Ap2s1 – AP-2 complex subunit sigma, Mus musculus [P62743] (entries 1 to 191 of 382)

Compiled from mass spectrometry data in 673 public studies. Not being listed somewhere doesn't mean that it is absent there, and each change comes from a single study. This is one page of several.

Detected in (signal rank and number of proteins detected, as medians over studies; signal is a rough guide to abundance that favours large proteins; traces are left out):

primary neurons [rank 140 of 9200 (1 study)]
forebrain excitatory neurons [rank 230 of 4700 (1 study)]
hippocampal neurons [rank 310 of 7300 (2 studies, 120 to 500)]
inhibitory forebrain neurons [rank 230 of 3800 (1 study)]
cerebral microvessels [rank 180 of 2300 (1 study)]
MEF cells [rank 330 of 5100 (1 study)]
nucleus pulposus [rank 300 of 4300 (1 study)]
medial prefrontal cortex [rank 270 of 2400 (1 study)]
nucleus accumbens [rank 330 of 3400 (2 studies, 170 to 490)]
peritoneal macrophages [rank 500 of 6800 (1 study)]
cortex [rank 360 of 3400 (4 studies, 200 to 720)]
kidney glomerulus [rank 580 of 8800 (1 study)]
spinal cord macrophages [rank 580 of 8400 (1 study)]
brainstem [rank 450 of 5000 (2 studies, 360 to 530)]
hypothalamus [rank 400 of 3900 (9 studies, middle half 240 to 670)]
mixed forebrain culture [rank 390 of 3300 (1 study)]
splenic red pulp macrophages [rank 550 of 6400 (1 study)]
cultured microglia [rank 590 of 7000 (1 study)]
corpus callosum [rank 520 of 5100 (2 studies, 330 to 700)]
hepatoma cells [rank 720 of 8600 (1 study)]
hippocampus [rank 500 of 4100 (47 studies, middle half 330 to 740)]
small cell lung cancer cells [rank 610 of 5700 (1 study)]
glomeruli [rank 800 of 9700 (1 study)]
brain [rank 550 of 4400 (46 studies, middle half 230 to 860)]
frontal cortex [rank 560 of 4200 (3 studies, 140 to 2000)]
dorsal root ganglion [rank 770 of 7900 (3 studies, 680 to 2000)]
midbrain [rank 640 of 5100 (1 study)]
cerebellum [rank 550 of 3600 (11 studies, middle half 260 to 690)]
aorta [rank 640 of 4000 (4 studies, 340 to 2500)]
alveolar macrophages [rank 650 of 4000 (1 study)]
spinal cord [rank 590 of 3300 (5 studies, 420 to 1800)]
thoracic aorta [rank 940 of 7900 (1 study)]
olfactory bulb [rank 640 of 3600 (3 studies, 180 to 1400)]
circle of Willis [rank 680 of 4000 (1 study)]
hippocampal graft (Homo sapiens with Mus musculus) [rank 950 of 7600 (1 study)]
striatum [rank 750 of 4700 (11 studies, middle half 490 to 1400)]
calvarial osteoblasts [rank 770 of 4800 (1 study)]
cultured hippocampal neurons [rank 740 of 4400 (1 study)]
thalamus [rank 800 of 5200 (2 studies, 460 to 1200)]
sciatic nerve [rank 840 of 5500 (6 studies, 560 to 1300)]
prefrontal cortex [rank 870 of 5600 (4 studies, 270 to 1300)]
caudate putamen [rank 450 of 1500 (1 study)]
cardiac outflow tract [rank 930 of 6200 (1 study)]
cortical neurons [rank 880 of 5500 (7 studies, 210 to 3900)]
neuroblastoma tumor [rank 1100 of 8200 (2 studies, 880 to 1300)]
pancreatic cancer cells [rank 1000 of 7100 (1 study)]
pluripotent stem cells [rank 1000 of 7000 (1 study)]
medial forebrain bundle [rank 470 of 1500 (1 study)]
neural retina [rank 970 of 6200 (2 studies, 730 to 1200)]
mini-oocytes [rank 970 of 6000 (1 study)]
retina [rank 840 of 4500 (11 studies, middle half 620 to 1100)]
embryonic cerebral cortex [rank 990 of 6200 (2 studies, 600 to 1400)]
subcutaneous white adipose tissue [rank 1000 of 6100 (3 studies, 1000 to 1800)]
gonadal white adipocytes [rank 1100 of 7600 (1 study)]
microglia [rank 1000 of 6000 (9 studies, middle half 670 to 1700)]
blastocyst [rank 880 of 4300 (4 studies, 330 to 2000)]
cerebral cortex [rank 900 of 4500 (15 studies, middle half 420 to 1200)]
dentate gyrus [rank 830 of 3800 (2 studies, 730 to 920)]
liver-recruited macrophages [rank 910 of 4600 (1 study)]
cornea [rank 460 of 1100 (1 study)]
skin [rank 1000 of 5400 (2 studies, 610 to 1500)]
pancreatic cancer organoids [rank 1000 of 5100 (1 study)]
hematopoietic progenitor cells [rank 1100 of 6600 (1 study)]
bone marrow [rank 1200 of 7600 (2 studies, 810 to 1700)]
small intestine epithelium [rank 930 of 4200 (2 studies, 870 to 990)]
hippocampal CA pyramidal cell layer [rank 890 of 3800 (1 study)]
ventral mesencephalon [rank 560 of 1500 (1 study)]
full-grown oocytes [rank 950 of 4200 (1 study)]
peripheral nerve [rank 790 of 2900 (1 study)]
liver sinusoidal endothelial cells [rank 1200 of 6500 (1 study)]
quadriceps muscle [rank 950 of 4200 (2 studies, 61 to 1800)]
paw skin [rank 1200 of 6900 (2 studies, 1100 to 1400)]
macrophages [rank 1100 of 5500 (2 studies, 890 to 1300)]
subcutaneous adipose tissue [rank 1200 of 6200 (2 studies, 990 to 1300)]
cerebrospinal fluid [rank 780 of 2800 (1 study)]
lens fiber cells [rank 710 of 2300 (1 study)]
intestine [rank 1300 of 7600 (3 studies, 820 to 1600)]
hippocampal slice culture [rank 660 of 1800 (1 study)]
Neuro-2a cells [rank 1300 of 7200 (2 studies, 840 to 1800)]
superior mesenteric artery [rank 780 of 2400 (1 study)]
pancreatic epithelial cells [rank 1200 of 5400 (1 study)]
motor cortex [rank 730 of 2100 (1 study)]
pancreatic islets [rank 1500 of 8400 (3 studies, 1500 to 3500)]
cecal submucosal edema [rank 740 of 2100 (1 study)]
hepatocytes [rank 1400 of 6600 (3 studies, 700 to 3400)]
adipose tissue [rank 1400 of 6500 (1 study)]
cortico-hippocampal neurons [rank 1000 of 3800 (1 study)]
lung [rank 1300 of 5700 (17 studies, middle half 860 to 1500)]
C2C12 myotubes [rank 1000 of 3700 (4 studies, 300 to 3100)]
BV-2 cells [rank 1300 of 6000 (3 studies, 1000 to 2600)]
Hepa 1-6 cells [rank 1400 of 6100 (2 studies, 950 to 1800)]
ventral tegmental area [rank 980 of 3200 (1 study)]
lung endothelial cells [rank 530 of 900 (1 study)]
dentate gyrus granule cell layer [rank 1100 of 3700 (1 study)]
back skin dermis [rank 760 of 1900 (1 study)]
jejunum [rank 1300 of 5400 (3 studies, 620 to 2300)]
pancreas [rank 1500 of 7400 (2 studies, 1400 to 1700)]
cortical astrocytes [rank 1400 of 6500 (1 study)]
tendon [rank 1100 of 3600 (1 study)]
cancer-associated fibroblasts [rank 1300 of 5500 (1 study)]
spleen [rank 1600 of 7500 (9 studies, middle half 1100 to 1700)]
oocytes [rank 1100 of 3700 (5 studies, 480 to 2500)]
visceral adipose tissue [rank 1500 of 6300 (2 studies, 1100 to 1800)]
leukemia stem cells [rank 1400 of 6100 (2 studies, 1000 to 1800)]
orthotopic ovarian tumor [rank 560 of 930 (1 study)]
tenocytes [rank 1500 of 6200 (1 study)]
MII oocytes [rank 1400 of 5200 (2 studies, 1100 to 1600)]
tibialis anterior muscle [rank 1000 of 3000 (1 study)]
embryonic fibroblasts [rank 1400 of 5000 (23 studies, middle half 1100 to 1900)]
iKras PDAC cells [rank 1400 of 5100 (1 study)]
liver endothelial cells [rank 1200 of 4100 (1 study)]
skeletal muscle endothelial cells [rank 550 of 810 (1 study)]
ovary [rank 1600 of 6900 (2 studies, 1000 to 2200)]
type II pneumocytes [rank 780 of 1600 (1 study)]
lens [rank 1100 of 3100 (2 studies, 770 to 1400)]
mIMCD-3 cells [rank 1400 of 5100 (2 studies, 460 to 2300)]
brain endothelial cells [rank 1200 of 3700 (6 studies, 440 to 1600)]
mesangial cells [rank 1200 of 3500 (1 study)]
IMG microglial cells [rank 1800 of 7700 (2 studies, 1700 to 1800)]
aortic root [rank 990 of 2400 (1 study)]
GT1-7 cells [rank 1200 of 3700 (1 study)]
CD4+ T cells [rank 1600 of 6600 (6 studies, 720 to 4000)]
spermatocytes [rank 1700 of 7000 (1 study)]
glomerular endothelial cells [rank 1300 of 4000 (1 study)]
pericytes [rank 1500 of 5000 (1 study)]
saliva [rank 1100 of 2700 (1 study)]
late 1-cell embryo [rank 1500 of 5200 (2 studies, 1400 to 1600)]
neural progenitor cells [rank 1400 of 4600 (2 studies, 1100 to 1800)]
somites [rank 1800 of 7500 (1 study)]
T cells [rank 1800 of 7400 (1 study)]
neocortex [rank 1500 of 5100 (1 study)]
late 2-cell embryo [rank 1500 of 5200 (2 studies, 1400 to 1700)]
kidney [rank 1500 of 5200 (24 studies, middle half 1100 to 1800)]
ear dermis [rank 950 of 2000 (1 study)]
epididymal white adipose tissue [rank 1600 of 5500 (4 studies, 1200 to 2400)]
glomerulus [rank 1400 of 4200 (5 studies, 970 to 2800)]
preosteoclasts [rank 1600 of 5600 (1 study)]
thymus [rank 1900 of 7900 (2 studies, 1600 to 2300)]
tail tendon [rank 1000 of 2300 (1 study)]
NIH-3T3 cells [rank 1500 of 4900 (5 studies, 640 to 2900)]
AML12 cells [rank 1400 of 4100 (3 studies, 1400 to 1700)]
γδT17 cells [rank 1700 of 6100 (1 study)]
immortalized macrophages [rank 1600 of 4900 (1 study)]
lung fibroblasts [rank 1900 of 7100 (1 study)]
blood myeloid cells [rank 1700 of 6000 (1 study)]
kidney (Mus musculus with Mouse kidney parvovirus) [rank 1000 of 2100 (1 study)]
Purkinje cells [rank 1200 of 2600 (1 study)]
bone marrow-derived dendritic cells (Mus musculus with Murine coronavirus) [rank 1100 of 2600 (1 study)]
anterior presomitic mesoderm [rank 2000 of 7500 (1 study)]
lung tumor [rank 1700 of 5500 (1 study)]
bone marrow-derived macrophages [rank 1800 of 6100 (9 studies, middle half 820 to 2300)]
cone photoreceptors [rank 780 of 1100 (1 study)]
small intestine [rank 1900 of 6900 (1 study)]
liver [rank 1700 of 5200 (71 studies, middle half 1300 to 2300)]
brown adipose tissue [rank 1600 of 4700 (8 studies, middle half 1200 to 1700)]
NSC-34 cells [rank 1900 of 6300 (1 study)]
metaphase II oocytes [rank 960 of 1600 (1 study)]
reticulocytes [rank 1100 of 2000 (1 study)]
Hoxb8-derived macrophages [rank 1700 of 5100 (2 studies, 1200 to 2300)]
kidney tubules [rank 1900 of 6100 (2 studies, 1000 to 2700)]
posterior presomitic mesoderm [rank 2100 of 7400 (1 study)]
Paneth cells [rank 1600 of 4600 (1 study)]
cortical thymic epithelial cells [rank 1300 of 2900 (1 study)]
testis [rank 1900 of 6200 (6 studies, 1400 to 3100)]
pelvis [rank 1900 of 6100 (1 study)]
Th2 cells [rank 2100 of 7200 (2 studies, 1900 to 2300)]
skeletal muscle [rank 1500 of 3700 (7 studies, 800 to 2600)]
heart [rank 1700 of 4500 (19 studies, middle half 1500 to 1900)]
forearm bone [rank 2000 of 6400 (1 study)]
spermatogonia [rank 2200 of 7300 (1 study)]
granulosa cells [rank 1400 of 3200 (1 study)]
diaphragm [rank 2000 of 6100 (1 study)]
soleus muscle [rank 1800 of 4900 (4 studies, 1700 to 2400)]
femur [rank 2000 of 6200 (1 study)]
intestinal organoids [rank 1900 of 5300 (2 studies, 960 to 2800)]
bone marrow inflammatory monocytes [rank 2100 of 6700 (1 study)]
muscle stem cells [rank 2000 of 5900 (2 studies, 900 to 3100)]
dorsal root ganglion macrophages [rank 1100 of 1900 (1 study)]
C2C12 cells [rank 2000 of 6100 (2 studies, 760 to 3300)]
gastrocnemius muscle [rank 1700 of 4100 (3 studies, 990 to 2400)]
ileum [rank 2100 of 6100 (1 study)]
cortical cultures (Mus musculus with Human alphaherpesvirus 1) [rank 1700 of 4100 (1 study)]
left ventricle [rank 1800 of 4800 (3 studies, 1200 to 2200)]
Paneth cells (Mus musculus with Salmonella enterica) [rank 1800 of 4600 (1 study)]
naive CD4+ T cells [rank 1800 of 4500 (1 study)]
back skin [rank 1600 of 3600 (1 study)]
gonadal adipose tissue [rank 2200 of 6400 (1 study)]
podocytes [rank 2000 of 5500 (2 studies, 1000 to 3000)]
head [rank 2100 of 5800 (1 study)]
fibroblasts [rank 2200 of 6400 (2 studies, 1900 to 2400)]
CD8+ T cells [rank 2200 of 6800 (10 studies, middle half 1300 to 3100)]